Title: pncA – Uncharacterized isochorismatase family protein PncA, Bacillus subtilis

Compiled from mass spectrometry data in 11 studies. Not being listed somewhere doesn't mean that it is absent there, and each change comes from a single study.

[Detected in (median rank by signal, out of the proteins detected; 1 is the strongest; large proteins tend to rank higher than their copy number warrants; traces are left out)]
pellicle biofilm — no. 980 of 2500 (1 study)
cultured cells — no. 840 of 1700 (7 studies, 380 to 1100)
spores and germinating cells — no. 810 of 1500 (1 study)
spores — no. 890 of 1500 (2 studies, 850 to 920)

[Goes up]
Bacillus subtilis PY79 wild-type cells | 3% ethanol (60 min) vs untreated | 3.6x (n=3)
Bacillus subtilis PY79 cells with clean deletion of rsbRA-rsbS and all other stressosome components | 3% ethanol (60 min) vs untreated, in stressosome deletion strain | 1.8x (n=3)
Bacillus subtilis PY79 cells with stop codons in rsbRA and rsbS and deletion of other stressosome components | 3% ethanol (60 min) vs untreated, in rsbRA/rsbS stop-codon strain | 1.6x (n=3)
Bacillus subtilis PY79 cells with clean deletion of rsbRA-rsbS and all other stressosome components vs Bacillus subtilis PY79 wild-type cells | stressosome component deletion vs wild type, untreated | 2.2x (n=3)
Bacillus subtilis PY79 cells with stop codons in rsbRA and rsbS and deletion of other stressosome components vs Bacillus subtilis PY79 wild-type cells | rsbRA and rsbS stop codons with other stressosome component deletions vs wild type, untreated | 2.2x (n=3)
Bacillus subtilis cultures grown in LB medium at 37 °C | 60 min at 54 °C vs before heat shock, ymcA deletion | 2.2x (n=3)
Bacillus subtilis 168 cells grown in LB | transition phase vs late exponential phase, wild type | 1.7x (n=4)
Bacillus subtilis 168 cells grown in LB | transition phase vs late exponential phase, (p)ppGpp0 mutant | 1.7x (n=4)
pellicle biofilm of Bacillus subtilis NCIB 3610 | 20 h vs 8 h of biofilm growth | 2.1x (n=3)
pellicle biofilm of Bacillus subtilis NCIB 3610 | 32 h vs 8 h of biofilm growth | 2.1x (n=3)